## RHTO_06445 (Ribonucleoside-diphosphate reductase) in Rhodotorula toruloides

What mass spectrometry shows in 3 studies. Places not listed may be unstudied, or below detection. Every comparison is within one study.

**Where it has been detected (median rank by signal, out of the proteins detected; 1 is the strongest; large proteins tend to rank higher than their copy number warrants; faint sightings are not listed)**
cultured cells  no. 590 of 2800 (3 studies, 450 to 760)

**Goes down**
120 h stationary phase vs 48 h exponential phase, in Rhodotorula toruloides cells grown on xylose in batch bioreactors: 5.5-fold (n=3)
168 h late stationary phase vs 48 h exponential phase, in Rhodotorula toruloides cells grown on xylose in batch bioreactors: 7.9-fold (n=3)